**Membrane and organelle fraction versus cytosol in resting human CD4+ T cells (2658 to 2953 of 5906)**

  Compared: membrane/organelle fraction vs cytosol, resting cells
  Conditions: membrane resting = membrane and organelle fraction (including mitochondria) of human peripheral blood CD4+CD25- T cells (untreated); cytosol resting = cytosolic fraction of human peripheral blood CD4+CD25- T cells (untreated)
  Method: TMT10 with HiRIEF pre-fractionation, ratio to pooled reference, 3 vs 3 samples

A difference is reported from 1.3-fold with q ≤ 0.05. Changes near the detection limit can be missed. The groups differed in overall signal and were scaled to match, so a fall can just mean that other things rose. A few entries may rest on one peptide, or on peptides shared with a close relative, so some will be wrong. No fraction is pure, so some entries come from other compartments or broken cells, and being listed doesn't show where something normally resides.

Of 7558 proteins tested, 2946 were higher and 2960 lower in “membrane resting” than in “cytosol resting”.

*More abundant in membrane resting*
  TRBV12-3, T cell receptor beta variable 12-3  3.1-fold, 3/3 agree, q=0.001
  TMEM179B, Transmembrane protein 179B  3.1-fold, 3/3 agree, q=0.002
  GNG2, G protein subunit gamma 2  3.1-fold, 3/3 agree, q=0.0006
  PNPLA4, Patatin-like phospholipase domain-containing protein 4  3.1-fold, 2/2 agree, q=0.03
  FMC1, Protein FMC1 homolog  3.1-fold, 3/3 agree, q=0.0005
  REEP3, Receptor expression-enhancing protein 3  3.1-fold, 3/3 agree, q=0.0009
  PISD, Phosphatidylserine decarboxylase proenzyme, mitochondrial  3-fold, 3/3 agree, q=0.002
  UBE2J1, Ubiquitin-conjugating enzyme E2 J1  3-fold, 3/3 agree, q=0.0003
  YME1L1, YME1 like 1 ATPase  3-fold, 3/3 agree, q=0.001
  ABCD3, ATP-binding cassette sub-family D member 3  3-fold, 3/3 agree, q=0.002
  CEMIP2, Cell surface hyaluronidase CEMIP2  3-fold, 3/3 agree, q=0.0008
  CXCR4, C-X-C chemokine receptor type 4  3-fold, 3/3 agree, q=0.0009
  TXNDC5, Thioredoxin domain-containing protein 5  3-fold, 3/3 agree, q=0.0003
  TFB2M, Dimethyladenosine transferase 2, mitochondrial  3-fold, 3/3 agree, q=0.003
  RAB39B, Ras-related protein Rab-39B  3-fold, 3/3 agree, q=0.0004
  SLC1A5, Neutral amino acid transporter B(0)  3-fold, 3/3 agree, q=0.0006
  MRM1, rRNA methyltransferase 1, mitochondrial  3-fold, 3/3 agree, q=0.009
  TRBV10-1, T cell receptor beta variable 10-1  3-fold, 3/3 agree, q=0.0005
  ENSP00000450281.1  3-fold, 3/3 agree, q=0.002
  LIAS, Lipoyl synthase, mitochondrial  3-fold, 3/3 agree, q=0.0005
  SLC9A6, Sodium/hydrogen exchanger 6  3-fold, 3/3 agree, q=0.003
  SCRIB, Protein scribble homolog  3-fold, 3/3 agree, q=0.0003
  HNRNPAB, Heterogeneous nuclear ribonucleoprotein A/B  3-fold, 3/3 agree, q=0.004
  RAP2B, Ras-related protein Rap-2b  3-fold, 3/3 agree, q=0.0003
  DGLUCY, D-glutamate cyclase, mitochondrial  3-fold, 3/3 agree, q=0.02
  VMA21, Vacuolar ATPase assembly integral membrane protein VMA21  3-fold, 2/2 agree, q=0.02
  HLA-G, HLA class I histocompatibility antigen, alpha chain G  3-fold, 3/3 agree, q=0.005
  HK1, hexokinase 1  3-fold, 3/3 agree, q=0.0003
  APOO, apolipoprotein O  3-fold, 3/3 agree, q=0.004
  TBXAS1, Thromboxane-A synthase  3-fold, 3/3 agree, q=0.004
  TRMT2B, tRNA (uracil-5-)-methyltransferase homolog B  3-fold, 3/3 agree, q=0.0004
  TRBC2, T cell receptor beta constant 2  3-fold, 2/2 agree, q=0.001
  CD2, T-cell surface antigen CD2  3-fold, 3/3 agree, q=0.0003
  DEGS1, Sphingolipid delta(4)-desaturase DES1  3-fold, 3/3 agree, q=0.02
  COQ8A, Atypical kinase COQ8A, mitochondrial  3-fold, 3/3 agree, q=0.0005
  PDK3, [Pyruvate dehydrogenase (acetyl-transferring)] kinase isozyme 3, mitochondrial  3-fold, 3/3 agree, q=0.0004
  TMEM68, DGAT1/2-independent enzyme synthesizing storage lipids  3-fold, 3/3 agree, q=0.001
  ZBTB24, Zinc finger and BTB domain-containing protein 24  3-fold, 3/3 agree, q=0.002
  HYOU1, Hypoxia up-regulated protein 1  3-fold, 3/3 agree, q=0.0003
  F11R, Junctional adhesion molecule A  3-fold, 3/3 agree, q=0.0004
  FKBP2, Peptidyl-prolyl cis-trans isomerase FKBP2  3-fold, 3/3 agree, q=0.0004
  FOXRED1, FAD dependent oxidoreductase domain containing 1  3-fold, 3/3 agree, q=0.0008
  GNAQ, Guanine nucleotide-binding protein G(q) subunit alpha  3-fold, 3/3 agree, q=0.0003
  PTGR3, Prostaglandin reductase 3  3-fold, 3/3 agree, q=0.002
  PRPF38B, Pre-mRNA-splicing factor 38B  3-fold, 3/3 agree, q=0.0007
  COLGALT1, Procollagen galactosyltransferase 1  3-fold, 3/3 agree, q=0.0009
  CLN3, ceroid-lipofuscinosis, neuronal 3  3-fold, 2/2 agree, q=0.003
  SLC25A10, Mitochondrial dicarboxylate carrier  3-fold, 3/3 agree, q=0.009
  ITM2A, Integral membrane protein 2A  3-fold, 3/3 agree, q=0.002
  SLC12A7, Solute carrier family 12 member 7  3-fold, 3/3 agree, q=0.0009
  MGAT1, Alpha-1,3-mannosyl-glycoprotein 2-beta-N-acetylglucosaminyltransferase  3-fold, 3/3 agree, q=0.001
  MFSD1, major facilitator superfamily domain containing 1  3-fold, 3/3 agree, q=0.001
  CD48, CD48 antigen  3-fold, 3/3 agree, q=0.0004
  DAG1, Dystroglycan 1  3-fold, 3/3 agree, q=0.004
  MT-ATP6, ATP synthase F(0) complex subunit a  3-fold, 2/2 agree, q=0.008
  SDF4, stromal cell derived factor 4  3-fold, 3/3 agree, q=0.0006
  SPNS1, Protein spinster homolog 1  3-fold, 3/3 agree, q=0.0008
  MRPL40, Large ribosomal subunit protein mL40  3-fold, 3/3 agree, q=0.0003
  OCIAD1, OCIA domain-containing protein 1  3-fold, 3/3 agree, q=0.001
  COX20, Cytochrome c oxidase assembly protein COX20, mitochondrial  3-fold, 3/3 agree, q=0.01
  ALOX5AP, Arachidonate 5-lipoxygenase-activating protein  3-fold, 3/3 agree, q=0.0006
  NUCB1, Nucleobindin-1  3-fold, 3/3 agree, q=0.0005
  HSD17B12, Very-long-chain 3-oxoacyl-CoA reductase  3-fold, 3/3 agree, q=0.001
  SEC61B, Sec61 translocon beta subunit  3-fold, 3/3 agree, q=0.0008
  HLA-E, HLA class I histocompatibility antigen, alpha chain E  3-fold, 3/3 agree, q=0.0007
  CD46, Membrane cofactor protein  3-fold, 3/3 agree, q=0.001
  RFT1, RFT1 homolog  3-fold, 3/3 agree, q=0.0005
  MED10, Mediator of RNA polymerase II transcription subunit 10  3-fold, 3/3 agree, q=0.002
  OXNAD1, oxidoreductase NAD binding domain containing 1  3-fold, 3/3 agree, q=0.0006
  EMC1, ER membrane protein complex subunit 1  3-fold, 3/3 agree, q=0.0005
  PIGS, GPI-anchor transamidase component PIGS  3-fold, 3/3 agree, q=0.0006
  CNPY3, Protein canopy homolog 3  3-fold, 3/3 agree, q=0.0004
  RAB30, RAB30, member RAS oncogene family  3-fold, 2/2 agree, q=0.001
  TMEM123, transmembrane protein 123  3-fold, 3/3 agree, q=0.001
  TIMMDC1, Complex I assembly factor TIMMDC1, mitochondrial  2.9-fold, 3/3 agree, q=0.001
  RNF170, E3 ubiquitin-protein ligase RNF170  2.9-fold, 3/3 agree, q=0.001
  SRSF4, Serine/arginine-rich splicing factor 4  2.9-fold, 3/3 agree, q=0.0006
  TRBV27, T cell receptor beta variable 27  2.9-fold, 2/2 agree, q=0.003
  MAX, Protein max  2.9-fold, 3/3 agree, q=0.001
  SFT2D3, Vesicle transport protein SFT2C  2.9-fold, 3/3 agree, q=0.002
  TRIM4, E3 ubiquitin-protein ligase TRIM4  2.9-fold, 3/3 agree, q=0.002
  CD81, CD81 antigen  2.9-fold, 3/3 agree, q=0.0005
  SMIM8, Small integral membrane protein 8  2.9-fold, 3/3 agree, q=0.02
  LARS2, leucyl-tRNA synthetase 2, mitochondrial  2.9-fold, 3/3 agree, q=0.001
  ITPRIP, Inositol 1,4,5-trisphosphate receptor-interacting protein  2.9-fold, 3/3 agree, q=0.0007
  ACOT2, acyl-CoA thioesterase 2  2.9-fold, 3/3 agree, q=0.0004
  NOM1, Nucleolar MIF4G domain-containing protein 1  2.9-fold, 3/3 agree, q=0.0007
  DNAJB11, DnaJ homolog subfamily B member 11  2.9-fold, 3/3 agree, q=0.002
  LBR, Delta(14)-sterol reductase LBR  2.9-fold, 3/3 agree, q=0.0006
  BTN3A3, Butyrophilin subfamily 3 member A3  2.9-fold, 3/3 agree, q=0.003
  MRPL38, Large ribosomal subunit protein mL38  2.9-fold, 3/3 agree, q=0.002
  DPY19L3, dpy-19 like 3 (C. elegans)  2.9-fold, 3/3 agree, q=0.007
  CISD3, CDGSH iron-sulfur domain-containing protein 3, mitochondrial  2.9-fold, 3/3 agree, q=0.0009
  ERGIC2, Endoplasmic reticulum-Golgi intermediate compartment protein 2  2.9-fold, 3/3 agree, q=0.002
  SLC4A7, Sodium bicarbonate cotransporter 3  2.9-fold, 3/3 agree, q=0.0009
  GIMAP1, GTPase IMAP family member 1  2.9-fold, 3/3 agree, q=0.0007
  MRPL13, Large ribosomal subunit protein uL13m  2.9-fold, 3/3 agree, q=0.003
  ATP2B4, Plasma membrane calcium-transporting ATPase 4  2.9-fold, 3/3 agree, q=0.0009
  SFXN2, Sideroflexin-2  2.9-fold, 3/3 agree, q=0.0003
  CHID1, Chitinase domain-containing protein 1  2.9-fold, 3/3 agree, q=0.0007
  PRC1, protein regulator of cytokinesis 1  2.9-fold, 3/3 agree, q=0.01
  CD300A, CD300a molecule  2.9-fold, 3/3 agree, q=0.0003
  LRRC8C, Volume-regulated anion channel subunit LRRC8C  2.9-fold, 3/3 agree, q=0.0006
  ATP6V0A1, V-type proton ATPase 116 kDa subunit a 1  2.9-fold, 3/3 agree, q=0.004
  GSTZ1, glutathione S-transferase zeta 1  2.9-fold, 3/3 agree, q=0.006
  MTERF3, Transcription termination factor 3, mitochondrial  2.9-fold, 3/3 agree, q=0.001
  KIDINS220, kinase D-interacting substrate 220kDa  2.9-fold, 2/2 agree, q=0.05
  QSOX2, Sulfhydryl oxidase 2  2.9-fold, 3/3 agree, q=0.003
  SLC25A22, Mitochondrial glutamate carrier 1  2.9-fold, 3/3 agree, q=0.0006
  CD4, T-cell surface glycoprotein CD4  2.9-fold, 3/3 agree, q=0.0004
  LEMD2, LEM domain-containing protein 2  2.9-fold, 3/3 agree, q=0.0008
  ATP6AP2, ATPase H+ transporting accessory protein 2  2.9-fold, 2/2 agree, q=0.002
  CD274, Programmed cell death 1 ligand 1  2.9-fold, 3/3 agree, q=0.0005
  SFXN5, sideroflexin 5  2.9-fold, 3/3 agree, q=0.001
  TRAP1, Heat shock protein 75 kDa, mitochondrial  2.9-fold, 3/3 agree, q=0.0004
  SLC4A2, Anion exchange protein 2  2.9-fold, 3/3 agree, q=0.0009
  CDKAL1, Threonylcarbamoyladenosine tRNA methylthiotransferase  2.9-fold, 3/3 agree, q=0.001
  TRAV23DV6, T cell receptor alpha variable 23/delta variable 6  2.9-fold, 2/2 agree, q=0.01
  MTHFD2, Bifunctional methylenetetrahydrofolate dehydrogenase/cyclohydrolase, mitochondrial  2.9-fold, 3/3 agree, q=0.001
  TSPAN14, Tetraspanin-14  2.9-fold, 3/3 agree, q=0.0005
  CD37, Leukocyte antigen CD37  2.9-fold, 3/3 agree, q=0.0007
  MCFD2, Multiple coagulation factor deficiency protein 2  2.9-fold, 3/3 agree, q=0.003
  OXLD1, Oxidoreductase-like domain-containing protein 1  2.9-fold, 3/3 agree, q=0.0003
  RGS19, Regulator of G-protein signaling 19  2.9-fold, 3/3 agree, q=0.006
  NOTCH2, Neurogenic locus notch homolog protein 2  2.9-fold, 3/3 agree, q=0.003
  SLC25A13, Electrogenic aspartate/glutamate antiporter SLC25A13, mitochondrial  2.9-fold, 3/3 agree, q=0.009
  LENG8, Leukocyte receptor cluster member 8  2.9-fold, 3/3 agree, q=0.0007
  ZNF839, zinc finger protein 839  2.9-fold, 2/2 agree, q=0.01
  TRAV8-2, T cell receptor alpha variable 8-2  2.9-fold, 3/3 agree, q=0.0004
  SERAC1, serine active site containing 1  2.9-fold, 3/3 agree, q=0.003
  FGR, Tyrosine-protein kinase Fgr  2.9-fold, 2/2 agree, q=0.003
  OCC1, Overexpressed in colon carcinoma 1 protein  2.9-fold, 3/3 agree, q=0.003
  KLRG1, Killer cell lectin-like receptor subfamily G member 1  2.9-fold, 2/2 agree, q=0.001
  COMT, Catechol O-methyltransferase  2.9-fold, 3/3 agree, q=0.0003
  MYDGF, Myeloid-derived growth factor  2.9-fold, 3/3 agree, q=0.0004
  GUF1, Translation factor GUF1, mitochondrial  2.9-fold, 3/3 agree, q=0.001
  TOP3A, DNA topoisomerase 3-alpha  2.9-fold, 3/3 agree, q=0.002
  MFSD10, Major facilitator superfamily domain-containing protein 10  2.8-fold, 3/3 agree, q=0.005
  PDIA3, protein disulfide isomerase family A member 3  2.8-fold, 3/3 agree, q=0.0003
  CD151, CD151 antigen  2.8-fold, 3/3 agree, q=0.0003
  C19orf25, UPF0449 protein C19orf25  2.8-fold, 3/3 agree, q=0.0007
  MPP7, MAGUK p55 subfamily member 7  2.8-fold, 3/3 agree, q=0.0009
  MINOS1-NBL1, MINOS1-NBL1 readthrough  2.8-fold, 3/3 agree, q=0.0006
  GXYLT1, Glucoside xylosyltransferase 1  2.8-fold, 3/3 agree, q=0.003
  CDK11B, Cyclin-dependent kinase 11B  2.8-fold, 3/3 agree, q=0.001
  DLG3, Disks large homolog 3  2.8-fold, 3/3 agree, q=0.0004
  MTRF1L, Peptide chain release factor 1-like, mitochondrial  2.8-fold, 3/3 agree, q=0.0003
  BRD4, Bromodomain-containing protein 4  2.8-fold, 3/3 agree, q=0.002

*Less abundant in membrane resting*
  CA2, Carbonic anhydrase 2  2.5-fold, 3/3 agree, q=0.008
  CLASP2, cytoplasmic linker associated protein 2  2.5-fold, 3/3 agree, q=0.0002
  IL16, Pro-interleukin-16  2.5-fold, 3/3 agree, q=0.0002
  ABCF1, ATP-binding cassette sub-family F member 1  2.5-fold, 3/3 agree, q=0.0003
  ATG5, Autophagy protein 5  2.5-fold, 3/3 agree, q=0.0002
  AIRIM, AFG2-interacting ribosome maturation factor  2.5-fold, 3/3 agree, q=0.0007
  COMMD2, COMM domain-containing protein 2  2.5-fold, 3/3 agree, q=0.0002
  MLKL, Mixed lineage kinase domain-like protein  2.5-fold, 3/3 agree, q=0.0004
  KIAA0368  2.5-fold, 3/3 agree, q=0.0002
  FOCAD, Focadhesin  2.5-fold, 3/3 agree, q=0.0002
  SORBS3, Vinexin  2.5-fold, 3/3 agree, q=0.0003
  FPGT, fucose-1-phosphate guanylyltransferase  2.5-fold, 3/3 agree, q=0.0008
  NAA30, N-alpha-acetyltransferase 30  2.5-fold, 3/3 agree, q=0.001
  GSDMA, Gasdermin-A  2.5-fold, 3/3 agree, q=0.0007
  JMJD7, Bifunctional peptidase and (3S)-lysyl hydroxylase JMJD7  2.5-fold, 3/3 agree, q=0.003
  CSDE1, Cold shock domain-containing protein E1  2.5-fold, 3/3 agree, q=0.0002
  VPS35L, VPS35 endosomal protein-sorting factor-like  2.5-fold, 3/3 agree, q=0.0002
  PACSIN2, Protein kinase C and casein kinase substrate in neurons protein 2  2.5-fold, 3/3 agree, q=0.0002
  DOHH, deoxyhypusine hydroxylase/monooxygenase  2.5-fold, 3/3 agree, q=0.001
  HSP90AA1, Heat shock protein HSP 90-alpha  2.5-fold, 3/3 agree, q=0.0002
  RHEB, GTP-binding protein Rheb  2.5-fold, 3/3 agree, q=0.0002
  ATP6V1B2, V-type proton ATPase subunit B, brain isoform  2.5-fold, 3/3 agree, q=0.0002
  TRIM25, E3 ubiquitin/ISG15 ligase TRIM25  2.5-fold, 3/3 agree, q=0.0002
  RPL3L, Ribosomal protein uL3-like  2.5-fold, 3/3 agree, q=0.0002
  VPS28, Vacuolar protein sorting-associated protein 28 homolog  2.5-fold, 3/3 agree, q=0.0004
  RPL10, ribosomal protein L10  2.5-fold, 3/3 agree, q=0.0002
  GSK3B, Glycogen synthase kinase-3 beta  2.5-fold, 3/3 agree, q=0.0003
  ADISSP, Adipose-secreted signaling protein  2.5-fold, 3/3 agree, q=0.0002
  TSR2, Pre-rRNA-processing protein TSR2 homolog  2.5-fold, 3/3 agree, q=0.0002
  RGS14, regulator of G-protein signaling 14  2.5-fold, 3/3 agree, q=0.0003
  GTSF1, Gametocyte-specific factor 1  2.5-fold, 3/3 agree, q=0.002
  AHCY, Adenosylhomocysteinase  2.5-fold, 3/3 agree, q=0.0002
  SNX18, Sorting nexin-18  2.5-fold, 3/3 agree, q=0.0004
  TRAPPC6B, Trafficking protein particle complex subunit 6B  2.5-fold, 3/3 agree, q=0.0002
  ISOC1, Isochorismatase domain-containing protein 1  2.5-fold, 3/3 agree, q=0.0002
  TRAPPC11, Trafficking protein particle complex subunit 11  2.5-fold, 3/3 agree, q=0.0003
  BABAM1, BRISC and BRCA1-A complex member 1  2.5-fold, 3/3 agree, q=0.0004
  UNC119B, Protein unc-119 homolog B  2.5-fold, 3/3 agree, q=0.0002
  MAP4K5, Mitogen-activated protein kinase kinase kinase kinase 5  2.5-fold, 3/3 agree, q=0.0004
  UBE2R2, Ubiquitin-conjugating enzyme E2 R2  2.5-fold, 3/3 agree, q=0.007
  WAS, Actin nucleation-promoting factor WAS  2.5-fold, 3/3 agree, q=0.0007
  PFDN4, Prefoldin subunit 4  2.5-fold, 3/3 agree, q=0.0002
  METAP2, methionyl aminopeptidase 2  2.5-fold, 2/2 agree, q=0.007
  TTLL12, Tubulin--tyrosine ligase-like protein 12  2.5-fold, 3/3 agree, q=0.0002
  AMPD3, AMP deaminase 3  2.5-fold, 3/3 agree, q=0.0002
  NFATC1, Nuclear factor of activated T-cells, cytoplasmic 1  2.5-fold, 3/3 agree, q=0.002
  AFG2B, ATPase family gene 2 protein homolog B  2.5-fold, 3/3 agree, q=0.0002
  ATP6V1D, V-type proton ATPase subunit D  2.5-fold, 3/3 agree, q=0.0002
  CAPZB, capping actin protein of muscle Z-line beta subunit  2.5-fold, 3/3 agree, q=0.0002
  CBL, E3 ubiquitin-protein ligase CBL  2.5-fold, 3/3 agree, q=0.0002
  TYW5, tRNA wybutosine-synthesizing protein 5  2.5-fold, 3/3 agree, q=0.001
  SNX1, Sorting nexin-1  2.5-fold, 3/3 agree, q=0.0002
  MAN2C1, Alpha-mannosidase 2C1  2.5-fold, 3/3 agree, q=0.0006
  RAC2, Ras-related C3 botulinum toxin substrate 2  2.5-fold, 3/3 agree, q=0.0002
  EYA3, Protein phosphatase EYA3  2.5-fold, 2/2 agree, q=0.002
  SMAP2, Stromal membrane-associated protein 2  2.5-fold, 3/3 agree, q=0.0003
  NME1-NME2, NME1-NME2 readthrough  2.5-fold, 3/3 agree, q=0.001
  HOOK3, Protein Hook homolog 3  2.5-fold, 3/3 agree, q=0.0002
  EPS8L2, Epidermal growth factor receptor kinase substrate 8-like protein 2  2.5-fold, 2/2 agree, q=0.002
  EIF2AK2, Interferon-induced, double-stranded RNA-activated protein kinase  2.5-fold, 3/3 agree, q=0.0002
  POLR3H, polymerase (RNA) III subunit H  2.5-fold, 3/3 agree, q=0.02
  CAMKK2, calcium/calmodulin dependent protein kinase kinase 2  2.5-fold, 2/2 agree, q=0.0005
  FCSK, L-fucose kinase  2.5-fold, 3/3 agree, q=0.0003
  ANKRD13D, Ankyrin repeat domain-containing protein 13D  2.5-fold, 3/3 agree, q=0.0004
  PPP3CB, Serine/threonine-protein phosphatase 2B catalytic subunit beta isoform  2.5-fold, 3/3 agree, q=0.007
  ACTR3B, Actin-related protein 3B  2.5-fold, 3/3 agree, q=0.0004
  TRAF3, TNF receptor-associated factor 3  2.5-fold, 3/3 agree, q=0.0002
  CCT3, T-complex protein 1 subunit gamma  2.5-fold, 3/3 agree, q=0.0002
  TEP1, Telomerase protein component 1  2.5-fold, 3/3 agree, q=0.0002
  TPM4, tropomyosin 4  2.5-fold, 3/3 agree, q=0.0002
  PPP1R12A, Protein phosphatase 1 regulatory subunit 12A  2.5-fold, 3/3 agree, q=0.0003
  WDR37, WD repeat-containing protein 37  2.5-fold, 3/3 agree, q=0.0002
  PDLIM1, PDZ and LIM domain protein 1  2.5-fold, 3/3 agree, q=0.0005
  RCHY1, RING finger and CHY zinc finger domain-containing protein 1  2.5-fold, 3/3 agree, q=0.0002
  AAGAB, Alpha- and gamma-adaptin-binding protein p34  2.5-fold, 3/3 agree, q=0.001
  RCCD1, RCC1 domain-containing protein 1  2.5-fold, 3/3 agree, q=0.0002
  CCT6A, T-complex protein 1 subunit zeta  2.5-fold, 3/3 agree, q=0.0002
  TRAPPC12, Trafficking protein particle complex subunit 12  2.5-fold, 3/3 agree, q=0.0003
  RPS27, ribosomal protein S27  2.5-fold, 3/3 agree, q=0.0003
  RPS16, Small ribosomal subunit protein uS9  2.5-fold, 3/3 agree, q=0.0003
  RIC8A, Chaperone Ric-8A  2.5-fold, 3/3 agree, q=0.0002
  TGFBRAP1, transforming growth factor beta receptor associated protein 1  2.5-fold, 3/3 agree, q=0.0002
  RPS27L, Ribosomal protein eS27-like  2.5-fold, 3/3 agree, q=0.0005
  CLIC3, Chloride intracellular channel protein 3  2.5-fold, 3/3 agree, q=0.0004
  DHX57, Putative ATP-dependent RNA helicase DHX57  2.5-fold, 3/3 agree, q=0.0002
  METTL25, Probable methyltransferase-like protein 25  2.5-fold, 3/3 agree, q=0.007
  RPS6KA2, Ribosomal protein S6 kinase alpha-2  2.5-fold, 2/2 agree, q=0.002
  TARBP1, tRNA (guanosine(18)-2'-O)-methyltransferase TARBP1  2.5-fold, 3/3 agree, q=0.001
  UBE2V2, Ubiquitin-conjugating enzyme E2 variant 2  2.5-fold, 3/3 agree, q=0.0003
  ABI1, abl interactor 1  2.5-fold, 3/3 agree, q=0.0002
  C18orf8, chromosome 18 open reading frame 8  2.5-fold, 3/3 agree, q=0.0002
  NSUN6, tRNA (cytosine(72)-C(5))-methyltransferase NSUN6  2.5-fold, 3/3 agree, q=0.0006
  SNX27, Sorting nexin-27  2.5-fold, 3/3 agree, q=0.0002
  TAB1, TGF-beta-activated kinase 1 and MAP3K7-binding protein 1  2.5-fold, 3/3 agree, q=0.0002
  NUDCD3, NudC domain-containing protein 3  2.5-fold, 3/3 agree, q=0.0002
  RNF114, ring finger protein 114  2.5-fold, 3/3 agree, q=0.0004
  WNK1, Serine/threonine-protein kinase WNK1  2.5-fold, 3/3 agree, q=0.0003
  FBXL18, F-box/LRR-repeat protein 18  2.5-fold, 3/3 agree, q=0.0002
  SOS1, SOS Ras/Rac guanine nucleotide exchange factor 1  2.5-fold, 3/3 agree, q=0.0002
  PPP6R3, protein phosphatase 6 regulatory subunit 3  2.5-fold, 3/3 agree, q=0.0002
  ACTBL2, Beta-actin-like protein 2  2.5-fold, 3/3 agree, q=0.0005
  RNF146, ring finger protein 146  2.5-fold, 3/3 agree, q=0.002
  ARHGEF18, Rho/Rac guanine nucleotide exchange factor 18  2.5-fold, 3/3 agree, q=0.0005
  FAF1, FAS-associated factor 1  2.5-fold, 3/3 agree, q=0.0002
  GLMN, Glomulin  2.5-fold, 3/3 agree, q=0.0002
  CUL3, Cullin-3  2.5-fold, 3/3 agree, q=0.0002
  ULK3, Serine/threonine-protein kinase ULK3  2.5-fold, 3/3 agree, q=0.002
  TSC22D2, TSC22 domain family protein 2  2.5-fold, 3/3 agree, q=0.0003
  KYAT1, Kynurenine--oxoglutarate transaminase 1  2.5-fold, 3/3 agree, q=0.0009
  NT5C3A, 5'-nucleotidase, cytosolic IIIA  2.5-fold, 3/3 agree, q=0.0002
  CAMK2D, Calcium/calmodulin-dependent protein kinase type II subunit delta  2.5-fold, 3/3 agree, q=0.0002
  MTMR9, Myotubularin-related protein 9  2.5-fold, 3/3 agree, q=0.0002
  CCDC93, coiled-coil domain containing 93  2.5-fold, 3/3 agree, q=0.0002
  TRAPPC1, Trafficking protein particle complex subunit 1  2.5-fold, 3/3 agree, q=0.0002
  NGLY1, Peptide-N(4)-(N-acetyl-beta-glucosaminyl)asparagine amidase  2.5-fold, 3/3 agree, q=0.0003
  RPAIN, RPA-interacting protein  2.5-fold, 3/3 agree, q=0.0003
  COMMD7, COMM domain-containing protein 7  2.5-fold, 3/3 agree, q=0.0004
  VCPKMT, Protein N-lysine methyltransferase METTL21D  2.5-fold, 3/3 agree, q=0.0003
  ATP6V1A, V-type proton ATPase catalytic subunit A  2.5-fold, 3/3 agree, q=0.0002
  SPAG7, Sperm-associated antigen 7  2.5-fold, 3/3 agree, q=0.0002
  TRAFD1, TRAF-type zinc finger domain-containing protein 1  2.5-fold, 3/3 agree, q=0.0004
  UBE2M, NEDD8-conjugating enzyme Ubc12  2.5-fold, 3/3 agree, q=0.0007
  NAP1L4, Nucleosome assembly protein 1-like 4  2.5-fold, 3/3 agree, q=0.0002
  AP5B1, AP-5 complex subunit beta-1  2.5-fold, 3/3 agree, q=0.0009
  FN3K, Fructosamine-3-kinase  2.5-fold, 3/3 agree, q=0.0009
  RNASEL, 2-5A-dependent ribonuclease  2.5-fold, 3/3 agree, q=0.0002
  PTPA, Serine/threonine-protein phosphatase 2A activator  2.5-fold, 3/3 agree, q=0.0003
  ADI1, Acireductone dioxygenase  2.5-fold, 3/3 agree, q=0.004
  DEPTOR, DEP domain-containing mTOR-interacting protein  2.5-fold, 2/2 agree, q=0.0009
  SMYD3, Histone-lysine N-methyltransferase SMYD3  2.5-fold, 3/3 agree, q=0.0004
  CCT8, T-complex protein 1 subunit theta  2.5-fold, 3/3 agree, q=0.0002
  THADA, tRNA (32-2'-O)-methyltransferase regulator THADA  2.5-fold, 3/3 agree, q=0.0002
  AGAP2, Arf-GAP with GTPase, ANK repeat and PH domain-containing protein 2  2.4-fold, 3/3 agree, q=0.0002
  FTO, Alpha-ketoglutarate-dependent dioxygenase FTO  2.4-fold, 3/3 agree, q=0.0002
  PABIR1, PPP2R1A-PPP2R2A-interacting phosphatase regulator 1  2.4-fold, 3/3 agree, q=0.0002
  TRAF5, TNF receptor-associated factor 5  2.4-fold, 3/3 agree, q=0.0004
  TTC38, Tetratricopeptide repeat protein 38  2.4-fold, 3/3 agree, q=0.003
  GRK2, Beta-adrenergic receptor kinase 1  2.4-fold, 3/3 agree, q=0.0002
  RGL2, Ral guanine nucleotide dissociation stimulator-like 2  2.4-fold, 3/3 agree, q=0.0003
  ATP6V1E1, V-type proton ATPase subunit E 1  2.4-fold, 3/3 agree, q=0.0002
  EML4, echinoderm microtubule associated protein like 4  2.4-fold, 3/3 agree, q=0.0002
  VPS35, Vacuolar protein sorting-associated protein 35  2.4-fold, 3/3 agree, q=0.0002
  CCT4, T-complex protein 1 subunit delta  2.4-fold, 3/3 agree, q=0.0002
  SBDS, Ribosome maturation protein SBDS  2.4-fold, 3/3 agree, q=0.0002
  LIMK1, LIM domain kinase 1  2.4-fold, 2/2 agree, q=0.006
  COMMD5, COMM domain-containing protein 5  2.4-fold, 3/3 agree, q=0.0003
  ARPP19, cAMP-regulated phosphoprotein 19  2.4-fold, 3/3 agree, q=0.0002
  CHMP4B, Charged multivesicular body protein 4b  2.4-fold, 3/3 agree, q=0.0002